**LOC100783077 (Uncharacterized protein) in Glycine max [I1MY65]**

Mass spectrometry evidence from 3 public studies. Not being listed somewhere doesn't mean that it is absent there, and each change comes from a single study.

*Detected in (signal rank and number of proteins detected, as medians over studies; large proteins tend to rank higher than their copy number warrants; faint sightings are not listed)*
* root — rank 560 of 5500 (1 study)
* leaf — rank 920 of 7200 (1 study)
* radicle — rank 1300 of 3100 (1 study)

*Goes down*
* radicles of germinating soybean seeds | 50 mM CaCl2 vs water | 2.2-fold (n=3)